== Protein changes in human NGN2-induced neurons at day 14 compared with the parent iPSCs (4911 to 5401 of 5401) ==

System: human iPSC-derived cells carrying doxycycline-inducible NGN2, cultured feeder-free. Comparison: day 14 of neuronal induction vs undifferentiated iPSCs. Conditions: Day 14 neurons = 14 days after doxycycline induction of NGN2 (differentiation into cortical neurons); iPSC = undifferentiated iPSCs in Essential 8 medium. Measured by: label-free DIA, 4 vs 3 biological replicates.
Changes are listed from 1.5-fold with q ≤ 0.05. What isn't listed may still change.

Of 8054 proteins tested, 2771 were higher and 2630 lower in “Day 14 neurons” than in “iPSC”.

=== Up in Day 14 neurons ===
ARMCX1: 1.7-fold, 4/4 agree; PYCR1: 1.7-fold, 4/4 agree; FNDC3A: 1.7-fold, 4/4 agree; PLCG1: 1.7-fold, 4/4 agree; PREPL: 1.7-fold, 4/4 agree; GOLGA7: 1.7-fold, 4/4 agree; GHITM: 1.7-fold, 4/4 agree; RETREG3: 1.7-fold, 4/4 agree; BCR: 1.7-fold, 4/4 agree; LRRC8D: 1.7-fold, 4/4 agree; STRIP1: 1.7-fold, 4/4 agree; MAP7D1: 1.7-fold, 4/4 agree; PPCS: 1.7-fold, 4/4 agree; GLT8D1: 1.7-fold, 4/4 agree; MTX2: 1.7-fold, 4/4 agree.
SENP7: 1.7-fold, 4/4 agree; COPS7B: 1.7-fold, 4/4 agree; PUSL1: 1.7-fold, 3/3 agree; DNAJC13: 1.7-fold, 4/4 agree; OTUD7B: 1.7-fold, 4/4 agree; LRRC8B: 1.7-fold, 4/4 agree; EEPD1: 1.6-fold, 4/4 agree; BRF2: 1.6-fold, 3/3 agree; SRI: 1.6-fold, 4/4 agree; SYT3: 1.6-fold, 4/4 agree; APAF1: 1.6-fold, 4/4 agree; SGCB: 1.6-fold, 4/4 agree; VPS29: 1.6-fold, 4/4 agree; TRIM13: 1.6-fold, 4/4 agree; PTDSS2: 1.6-fold, 4/4 agree.
NTPCR: 1.6-fold, 4/4 agree; APOO: 1.6-fold, 4/4 agree; DGCR2: 1.6-fold, 4/4 agree; SELENOF: 1.6-fold, 4/4 agree; LPCAT4: 1.6-fold, 4/4 agree; NDUFS4: 1.6-fold, 4/4 agree; ME2: 1.6-fold, 4/4 agree; R3HCC1: 1.6-fold, 4/4 agree; RALBP1: 1.6-fold, 4/4 agree; AGPAT5: 1.6-fold, 4/4 agree; ULK1: 1.6-fold, 4/4 agree; NUDT11: 1.6-fold, 4/4 agree; CHML: 1.6-fold, 4/4 agree; TRAPPC13: 1.6-fold, 4/4 agree; UQCRFS1: 1.6-fold, 4/4 agree.
KLHL9: 1.6-fold, 4/4 agree; ZCCHC17: 1.6-fold, 4/4 agree; SLC12A6: 1.6-fold, 4/4 agree; GARRE1: 1.6-fold, 4/4 agree; EBP: 1.6-fold, 4/4 agree; TMED10: 1.6-fold, 4/4 agree; COQ9: 1.6-fold, 4/4 agree; OSBP2: 1.6-fold, 4/4 agree; SPG7: 1.6-fold, 4/4 agree; NGLY1: 1.6-fold, 4/4 agree; PEX5: 1.6-fold, 4/4 agree; TOM1: 1.6-fold, 4/4 agree; COQ3: 1.6-fold, 4/4 agree; PACC1: 1.6-fold, 4/4 agree; AGTPBP1: 1.6-fold, 4/4 agree.
ARF4: 1.6-fold, 4/4 agree; DLG5: 1.6-fold, 4/4 agree; CLTCL1: 1.6-fold, 4/4 agree; VCPIP1: 1.6-fold, 4/4 agree; MARK2: 1.6-fold, 4/4 agree; TSC22D1: 1.6-fold, 4/4 agree; TMEM70: 1.6-fold, 4/4 agree; UQCC2: 1.6-fold, 4/4 agree; ISCA1: 1.6-fold, 4/4 agree; CLTC: 1.6-fold, 4/4 agree; LTBP1: 1.6-fold, 4/4 agree; RIC8A: 1.6-fold, 4/4 agree; HDHD3: 1.6-fold, 4/4 agree; MRTFA: 1.6-fold, 4/4 agree; RAB7A: 1.6-fold, 4/4 agree.
DNM2: 1.6-fold, 4/4 agree; NRDE2: 1.6-fold, 4/4 agree; PLEKHO1: 1.6-fold, 4/4 agree; CDC42EP4: 1.6-fold, 4/4 agree; ANKRD46: 1.6-fold, 4/4 agree; FLYWCH2: 1.6-fold, 4/4 agree; EI24: 1.6-fold, 3/3 agree; PDCD4: 1.6-fold, 4/4 agree; ME3: 1.6-fold, 4/4 agree; LCMT1: 1.6-fold, 4/4 agree; CHMP3: 1.6-fold, 4/4 agree; LAMP1: 1.6-fold, 4/4 agree; MGRN1: 1.6-fold, 4/4 agree; ZBTB48: 1.6-fold, 4/4 agree; BRCC3: 1.6-fold, 4/4 agree.
OGT: 1.6-fold, 4/4 agree; COASY: 1.6-fold, 4/4 agree; DICER1: 1.6-fold, 4/4 agree; CELF2: 1.6-fold, 4/4 agree; DFFB: 1.6-fold, 4/4 agree; SLC25A29: 1.6-fold, 4/4 agree; LRRC40: 1.6-fold, 4/4 agree; AP3S1: 1.6-fold, 4/4 agree; DPP8: 1.6-fold, 4/4 agree; MAN2B1: 1.6-fold, 4/4 agree; VAPB: 1.6-fold, 4/4 agree; GTPBP6: 1.6-fold, 4/4 agree; SELENOO: 1.6-fold, 4/4 agree; ELMO1: 1.6-fold, 4/4 agree; RAB31: 1.6-fold, 4/4 agree.
NDUFA3: 1.6-fold, 4/4 agree; NDUFS5: 1.6-fold, 4/4 agree; SURF4: 1.6-fold, 4/4 agree; NR2C2: 1.6-fold, 4/4 agree; NT5C3B: 1.6-fold, 4/4 agree; INPP5K: 1.6-fold, 4/4 agree; ING4: 1.6-fold, 3/3 agree; MAP2K6: 1.6-fold, 4/4 agree; DCUN1D4: 1.6-fold, 4/4 agree; PURB: 1.6-fold, 4/4 agree; ZDHHC18: 1.6-fold, 4/4 agree; YIPF1: 1.6-fold, 4/4 agree; BCAR3: 1.6-fold, 4/4 agree; ALG5: 1.6-fold, 4/4 agree; PHLDA1: 1.6-fold, 3/3 agree.
LYPLAL1: 1.6-fold, 4/4 agree; CYBC1: 1.6-fold, 4/4 agree; NUDT8: 1.6-fold, 4/4 agree; KIF1B: 1.6-fold, 4/4 agree; BCL2L13: 1.6-fold, 4/4 agree; NRP2: 1.6-fold, 4/4 agree; FLOT1: 1.6-fold, 4/4 agree; NBAS: 1.6-fold, 4/4 agree; MTMR14: 1.6-fold, 4/4 agree; THEM4: 1.6-fold, 4/4 agree; AP2S1: 1.6-fold, 4/4 agree; YWHAB: 1.6-fold, 4/4 agree; PRMT6: 1.6-fold, 4/4 agree; AP2M1: 1.6-fold, 4/4 agree; ACAD10: 1.6-fold, 4/4 agree.
PENK: 1.6-fold, 3/3 agree; TOR1A: 1.6-fold, 4/4 agree; DNAJB11: 1.6-fold, 4/4 agree; GNPTG: 1.6-fold, 4/4 agree; STIM1: 1.6-fold, 4/4 agree; GTPBP3: 1.6-fold, 4/4 agree; DHTKD1: 1.6-fold, 4/4 agree; TMEM9: 1.6-fold, 4/4 agree; MDP1: 1.6-fold, 4/4 agree; COMMD4: 1.6-fold, 4/4 agree; CANX: 1.6-fold, 4/4 agree; OXR1: 1.6-fold, 4/4 agree; FOXRED1: 1.6-fold, 4/4 agree; SEMA3A: 1.6-fold, 2/2 agree; VPS52: 1.6-fold, 4/4 agree.
NCKAP5L: 1.6-fold, 4/4 agree; CIAO3: 1.6-fold, 4/4 agree; COG3: 1.6-fold, 4/4 agree; PALLD: 1.6-fold, 4/4 agree; SOD1: 1.6-fold, 4/4 agree; HINT1: 1.6-fold, 4/4 agree; PGLS: 1.6-fold, 4/4 agree; UFM1: 1.6-fold, 4/4 agree; C7orf25: 1.6-fold, 4/4 agree; RARS2: 1.6-fold, 4/4 agree; FAM120B: 1.6-fold, 4/4 agree; YWHAQ: 1.6-fold, 4/4 agree; C2CD2: 1.6-fold, 4/4 agree; GLOD4: 1.6-fold, 4/4 agree; MTCL2: 1.6-fold, 4/4 agree.
AP1S1: 1.6-fold, 4/4 agree; YIPF4: 1.6-fold, 4/4 agree; BORCS6: 1.6-fold, 4/4 agree; EIF2B4: 1.6-fold, 4/4 agree; GIT1: 1.6-fold, 4/4 agree; SHMT2: 1.6-fold, 4/4 agree; MOCS3: 1.6-fold, 4/4 agree; DNAJC11: 1.6-fold, 4/4 agree; PEX26: 1.6-fold, 4/4 agree; ARFGAP3: 1.6-fold, 4/4 agree; TRAPPC12: 1.6-fold, 4/4 agree; KDSR: 1.6-fold, 4/4 agree; MIEN1: 1.5-fold, 4/4 agree; UQCRC2: 1.5-fold, 4/4 agree; IRS2: 1.5-fold, 4/4 agree.
ERI3: 1.5-fold, 4/4 agree; SLAIN2: 1.5-fold, 4/4 agree; ACVR2B: 1.5-fold, 4/4 agree; ZNF791: 1.5-fold, 4/4 agree; MDH2: 1.5-fold, 4/4 agree; HYOU1: 1.5-fold, 4/4 agree; CUTA: 1.5-fold, 4/4 agree; ACOT13: 1.5-fold, 4/4 agree; WDR20: 1.5-fold, 4/4 agree; PRCP: 1.5-fold, 4/4 agree; YARS1: 1.5-fold, 4/4 agree; TIMP4: 1.5-fold, 4/4 agree; IFT52: 1.5-fold, 4/4 agree; GABARAPL1: 1.5-fold, 4/4 agree; HADH: 1.5-fold, 4/4 agree.
TECPR2: 1.5-fold, 4/4 agree; NME3: 1.5-fold, 4/4 agree; GNL1: 1.5-fold, 4/4 agree; SRSF4: 1.5-fold, 4/4 agree; SAR1B: 1.5-fold, 4/4 agree; ST3GAL2: 1.5-fold, 2/2 agree; SMCR8: 1.5-fold, 4/4 agree; NCEH1: 1.5-fold, 4/4 agree; LZIC: 1.5-fold, 4/4 agree; LSS: 1.5-fold, 4/4 agree; SRGAP2: 1.5-fold, 4/4 agree; NRM: 1.5-fold, 4/4 agree; SVIL: 1.5-fold, 4/4 agree; PLXNB1: 1.5-fold, 4/4 agree; AFG3L2: 1.5-fold, 4/4 agree.
ATP2C1: 1.5-fold, 4/4 agree; AMACR: 1.5-fold, 4/4 agree; PCNT: 1.5-fold, 4/4 agree; CYRIB: 1.5-fold, 4/4 agree; AIDA: 1.5-fold, 4/4 agree; RABL6: 1.5-fold, 4/4 agree; ZDHHC5: 1.5-fold, 4/4 agree; ACTR3: 1.5-fold, 4/4 agree; DNPH1: 1.5-fold, 4/4 agree; NANS: 1.5-fold, 4/4 agree; HSPA2: 1.5-fold, 4/4 agree; FBXL19: 1.5-fold, 4/4 agree; MTX3: 1.5-fold, 4/4 agree; ERGIC1: 1.5-fold, 4/4 agree; PSMD7: 1.5-fold, 4/4 agree.
LRP1: 1.5-fold, 4/4 agree; RAB18: 1.5-fold, 4/4 agree; MCUR1: 1.5-fold, 4/4 agree; GUSB: 1.5-fold, 4/4 agree; MRPS21: 1.5-fold, 4/4 agree; SAMM50: 1.5-fold, 4/4 agree; DAGLB: 1.5-fold, 4/4 agree; SESN3: 1.5-fold, 4/4 agree; PKM: 1.5-fold, 4/4 agree; RAB5A: 1.5-fold, 4/4 agree; COG1: 1.5-fold, 4/4 agree; WBP2: 1.5-fold, 4/4 agree; MAF1: 1.5-fold, 4/4 agree; CTSD: 1.5-fold, 4/4 agree; AP4M1: 1.5-fold, 4/4 agree.
STAM2: 1.5-fold, 4/4 agree; TSFM: 1.5-fold, 4/4 agree; UQCRC1: 1.5-fold, 4/4 agree; FAM107B: 1.5-fold, 4/4 agree; PPA2: 1.5-fold, 4/4 agree; FSCN1: 1.5-fold, 4/4 agree; RAB12: 1.5-fold, 4/4 agree; ABTB2: 1.5-fold, 4/4 agree; NAV2: 1.5-fold, 4/4 agree; SACM1L: 1.5-fold, 4/4 agree; MPP1: 1.5-fold, 4/4 agree; HEXA: 1.5-fold, 4/4 agree; EIF2B2: 1.5-fold, 4/4 agree.

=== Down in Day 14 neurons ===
ZC4H2: 1.6-fold, 4/4 agree; PBDC1: 1.6-fold, 4/4 agree; USP8: 1.6-fold, 4/4 agree; CDS1: 1.6-fold, 4/4 agree; RIC8B: 1.6-fold, 4/4 agree; GMEB1: 1.6-fold, 4/4 agree; CERT1: 1.6-fold, 4/4 agree; GOLIM4: 1.6-fold, 4/4 agree; PRKCSH: 1.6-fold, 4/4 agree; ZMYND8: 1.6-fold, 4/4 agree; EWSR1: 1.6-fold, 4/4 agree; LUC7L3: 1.6-fold, 4/4 agree; EPS15: 1.6-fold, 4/4 agree; NLN: 1.6-fold, 4/4 agree; TARS1: 1.6-fold, 4/4 agree; LMO4: 1.6-fold, 4/4 agree; SNRNP200: 1.6-fold, 4/4 agree; FRA10AC1: 1.6-fold, 4/4 agree; AMFR: 1.6-fold, 4/4 agree; CRELD2: 1.6-fold, 4/4 agree; NME4: 1.6-fold, 4/4 agree; PABPN1: 1.6-fold, 4/4 agree.
SRP9: 1.6-fold, 4/4 agree; RPL32: 1.6-fold, 4/4 agree; GABPB1: 1.6-fold, 4/4 agree; INTS14: 1.6-fold, 4/4 agree; RPL28: 1.6-fold, 4/4 agree; WDR5: 1.6-fold, 4/4 agree; FEN1: 1.6-fold, 4/4 agree; SETX: 1.6-fold, 4/4 agree; RPL13A: 1.6-fold, 4/4 agree; NELFE: 1.6-fold, 4/4 agree; ORC4: 1.6-fold, 4/4 agree; ZFR: 1.6-fold, 4/4 agree; TTN: 1.6-fold, 3/3 agree; KIF7: 1.6-fold, 4/4 agree; TAF10: 1.6-fold, 4/4 agree; POLR2B: 1.6-fold, 4/4 agree; ILRUN: 1.6-fold, 3/3 agree; CHD7: 1.6-fold, 4/4 agree; RPS14: 1.6-fold, 4/4 agree; AMBRA1: 1.6-fold, 4/4 agree; SURF2: 1.6-fold, 4/4 agree; CAV1: 1.6-fold, 4/4 agree.
PRP4K: 1.6-fold, 4/4 agree; AKAP11: 1.6-fold, 4/4 agree; QTRT2: 1.6-fold, 4/4 agree; HAUS2: 1.6-fold, 3/3 agree; ZNF8: 1.6-fold, 4/4 agree; KLHDC4: 1.6-fold, 4/4 agree; TBRG4: 1.6-fold, 4/4 agree; MED1: 1.6-fold, 4/4 agree; AVEN: 1.6-fold, 4/4 agree; BAP1: 1.6-fold, 4/4 agree; ADAR: 1.6-fold, 4/4 agree; RPA3: 1.6-fold, 4/4 agree; RPF2: 1.6-fold, 4/4 agree; STK24: 1.6-fold, 4/4 agree; ZNF131: 1.6-fold, 3/3 agree; LRRC41: 1.6-fold, 4/4 agree; EPHA7: 1.6-fold, 4/4 agree; ASCC2: 1.6-fold, 4/4 agree; TCERG1: 1.6-fold, 4/4 agree; CDV3: 1.6-fold, 4/4 agree; POLR3F: 1.6-fold, 4/4 agree; CROCC: 1.6-fold, 4/4 agree.
RNF167: 1.6-fold, 4/4 agree; SRXN1: 1.6-fold, 4/4 agree; CASP2: 1.6-fold, 4/4 agree; RCOR1: 1.6-fold, 4/4 agree; SAP130: 1.6-fold, 4/4 agree; SUFU: 1.6-fold, 3/3 agree; ZCCHC4: 1.6-fold, 4/4 agree; RCOR2: 1.6-fold, 4/4 agree; XPO1: 1.6-fold, 4/4 agree; AIMP1: 1.6-fold, 4/4 agree; HAX1: 1.6-fold, 4/4 agree; LSM3: 1.6-fold, 4/4 agree; ERH: 1.6-fold, 4/4 agree; EHMT2: 1.6-fold, 4/4 agree; ZBTB10: 1.6-fold, 4/4 agree; PPIL4: 1.6-fold, 4/4 agree; TTI1: 1.6-fold, 4/4 agree; B4GALT5: 1.6-fold, 4/4 agree; RNF220: 1.6-fold, 4/4 agree; SHPK: 1.6-fold, 4/4 agree; DDX23: 1.6-fold, 4/4 agree; TXNDC9: 1.6-fold, 4/4 agree.
DHCR24: 1.6-fold, 4/4 agree; CCNC: 1.6-fold, 4/4 agree; TXLNA: 1.6-fold, 4/4 agree; TCEAL2: 1.6-fold, 4/4 agree; TIAL1: 1.6-fold, 4/4 agree; HSP90AB3P: 1.6-fold, 4/4 agree; RPL3: 1.6-fold, 4/4 agree; DHX34: 1.6-fold, 4/4 agree; TELO2: 1.6-fold, 4/4 agree; MRPL14: 1.6-fold, 4/4 agree; NBN: 1.6-fold, 4/4 agree; CZIB: 1.6-fold, 4/4 agree; CTU1: 1.6-fold, 3/3 agree; MCM3AP: 1.6-fold, 4/4 agree; KDM1A: 1.6-fold, 4/4 agree; HSPG2: 1.6-fold, 4/4 agree; RBM10: 1.6-fold, 4/4 agree; SMARCAD1: 1.6-fold, 4/4 agree; SMARCE1: 1.6-fold, 4/4 agree; AMIGO3: 1.6-fold, 3/3 agree; VIRMA: 1.6-fold, 4/4 agree; MTPAP: 1.6-fold, 4/4 agree.
FURIN: 1.6-fold, 4/4 agree; SLIRP: 1.6-fold, 4/4 agree; ZPR1: 1.6-fold, 4/4 agree; PDSS2: 1.6-fold, 4/4 agree; METAP1: 1.6-fold, 4/4 agree; PYCR2: 1.6-fold, 4/4 agree; SDF4: 1.6-fold, 4/4 agree; PABPC1L: 1.6-fold, 3/3 agree; BOLA2: 1.6-fold, 4/4 agree; MRPL32: 1.6-fold, 4/4 agree; HDAC1: 1.6-fold, 4/4 agree; SCAF8: 1.6-fold, 4/4 agree; NUP133: 1.6-fold, 4/4 agree; SMYD5: 1.6-fold, 4/4 agree; ANAPC7: 1.6-fold, 4/4 agree; TARS2: 1.6-fold, 4/4 agree; XPO5: 1.6-fold, 4/4 agree; EIF1AD: 1.6-fold, 4/4 agree; SLC2A1: 1.6-fold, 4/4 agree; TRUB2: 1.6-fold, 4/4 agree; DCAF15: 1.6-fold, 4/4 agree; LAP3: 1.6-fold, 4/4 agree.
KIRREL1: 1.6-fold, 4/4 agree; APEH: 1.6-fold, 4/4 agree; RCC1L: 1.6-fold, 4/4 agree; CTTN: 1.6-fold, 4/4 agree; IMPDH2: 1.6-fold, 4/4 agree; MMP15: 1.6-fold, 4/4 agree; CMC4: 1.6-fold, 4/4 agree; TASOR: 1.6-fold, 4/4 agree; RABGGTB: 1.6-fold, 4/4 agree; PCNX3: 1.6-fold, 4/4 agree; MRPL42: 1.6-fold, 4/4 agree; RPL35: 1.6-fold, 4/4 agree; ANAPC5: 1.6-fold, 4/4 agree; UBE2E3: 1.6-fold, 4/4 agree; WDR59: 1.6-fold, 4/4 agree; MAVS: 1.6-fold, 4/4 agree; PTBP2: 1.6-fold, 4/4 agree; C18orf21: 1.6-fold, 2/2 agree; LENG8: 1.5-fold, 4/4 agree; SNU13: 1.5-fold, 4/4 agree; STARD3: 1.5-fold, 4/4 agree; PRPF18: 1.5-fold, 4/4 agree.
KCTD15: 1.5-fold, 4/4 agree; NCBP2: 1.5-fold, 4/4 agree; C2orf49: 1.5-fold, 4/4 agree; INTS13: 1.5-fold, 4/4 agree; SRSF9: 1.5-fold, 4/4 agree; OSBPL3: 1.5-fold, 4/4 agree; ZNF385A: 1.5-fold, 4/4 agree; ZMYM3: 1.5-fold, 4/4 agree; ZNF787: 1.5-fold, 4/4 agree; UBL5: 1.5-fold, 4/4 agree; MRRF: 1.5-fold, 4/4 agree; C19orf25: 1.5-fold, 4/4 agree; PEAK1: 1.5-fold, 4/4 agree; CNN3: 1.5-fold, 4/4 agree; EPB41L4B: 1.5-fold, 4/4 agree; HDGFL2: 1.5-fold, 4/4 agree; SENP6: 1.5-fold, 4/4 agree; ERF: 1.5-fold, 4/4 agree; NID1: 1.5-fold, 4/4 agree; ZNF687: 1.5-fold, 4/4 agree; CHLSN: 1.5-fold, 4/4 agree; NUP93: 1.5-fold, 4/4 agree.
MED20: 1.5-fold, 4/4 agree; FBXO30: 1.5-fold, 4/4 agree; DDX41: 1.5-fold, 4/4 agree; ABCB6: 1.5-fold, 4/4 agree; ANAPC1: 1.5-fold, 4/4 agree; STX4: 1.5-fold, 4/4 agree; GSN: 1.5-fold, 4/4 agree; SNAPC3: 1.5-fold, 4/4 agree; ARFGAP1: 1.5-fold, 4/4 agree; TMEM109: 1.5-fold, 4/4 agree; NTAN1: 1.5-fold, 3/3 agree; TARBP2: 1.5-fold, 4/4 agree; CARHSP1: 1.5-fold, 4/4 agree; EIF4E: 1.5-fold, 4/4 agree; IDI1: 1.5-fold, 4/4 agree; TTI2: 1.5-fold, 4/4 agree; DHX36: 1.5-fold, 4/4 agree; RAB6C: 1.5-fold, 4/4 agree; ZBTB33: 1.5-fold, 4/4 agree; THYN1: 1.5-fold, 4/4 agree; YES1: 1.5-fold, 4/4 agree; PRKRIP1: 1.5-fold, 4/4 agree.
NCBP1: 1.5-fold, 4/4 agree; TAF9B: 1.5-fold, 4/4 agree; SND1: 1.5-fold, 4/4 agree; PRRC2B: 1.5-fold, 4/4 agree; PDCD5: 1.5-fold, 4/4 agree; STXBP3: 1.5-fold, 4/4 agree; PIK3R4: 1.5-fold, 4/4 agree; COPE: 1.5-fold, 4/4 agree; NOC3L: 1.5-fold, 4/4 agree; CYCS: 1.5-fold, 4/4 agree; ACSL3: 1.5-fold, 4/4 agree; PPFIA1: 1.5-fold, 4/4 agree; TRMT1L: 1.5-fold, 4/4 agree; PDXDC1: 1.5-fold, 4/4 agree; UAP1: 1.5-fold, 4/4 agree; PDS5A: 1.5-fold, 4/4 agree; ARMCX2: 1.5-fold, 4/4 agree; SLC19A1: 1.5-fold, 4/4 agree; NPC2: 1.5-fold, 4/4 agree; HDAC2: 1.5-fold, 4/4 agree; PIAS1: 1.5-fold, 3/3 agree; CUL1: 1.5-fold, 4/4 agree.
BCAS2: 1.5-fold, 4/4 agree; EFTUD2: 1.5-fold, 4/4 agree; UBE2R2: 1.5-fold, 4/4 agree; ZNF592: 1.5-fold, 4/4 agree; PTCD1: 1.5-fold, 4/4 agree; PBXIP1: 1.5-fold, 4/4 agree; GCC1: 1.5-fold, 4/4 agree; SCAF1: 1.5-fold, 4/4 agree; PTCD2: 1.5-fold, 4/4 agree; PLPP1: 1.5-fold, 3/3 agree; DHX16: 1.5-fold, 4/4 agree; ZCCHC7: 1.5-fold, 2/2 agree; EIF2S2: 1.5-fold, 4/4 agree; IKBKG: 1.5-fold, 4/4 agree; CCNT2: 1.5-fold, 4/4 agree; YME1L1: 1.5-fold, 4/4 agree; CNOT1: 1.5-fold, 4/4 agree; REXO4: 1.5-fold, 4/4 agree.